## GLYMA_13G237800, 40S ribosomal protein S6 in Glycine max

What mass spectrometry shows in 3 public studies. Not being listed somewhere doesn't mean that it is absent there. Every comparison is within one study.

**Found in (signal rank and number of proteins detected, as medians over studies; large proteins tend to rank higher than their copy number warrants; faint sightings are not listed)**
- alternative protein food [no. 700 of 4300 (1 study)]
- radicle [no. 760 of 3100 (1 study)]

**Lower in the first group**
- low phosphate vs high phosphate, in first trifoliate leaves of soybean (Williams 82) seedlings grown hydroponically: 1.9-fold (n=3)